Title: UBE2K – Ubiquitin-conjugating enzyme E2 K, Bos taurus

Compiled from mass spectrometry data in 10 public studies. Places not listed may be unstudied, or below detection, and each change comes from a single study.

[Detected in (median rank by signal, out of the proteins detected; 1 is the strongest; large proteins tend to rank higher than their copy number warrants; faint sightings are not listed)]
submandibular gland — rank 580 of 3100 (1 study)
rumen epithelium — rank 1000 of 3000 (1 study)
blastocyst — rank 910 of 2300 (1 study)
granulosa cells — rank 1300 of 4100 (1 study)
cumulus cells — rank 1000 of 2100 (1 study)
kidney — rank 1900 of 5200 (1 study)
anterior pituitary — rank 1800 of 3800 (1 study)
myoblasts — rank 2100 of 4800 (1 study)
MDBK cells — rank 2000 of 3100 (1 study)
MDBK cells (Bos taurus with Caprine alphaherpesvirus 1) — rank 2100 of 3100 (1 study)
arcuate nucleus — rank 2900 of 4300 (1 study)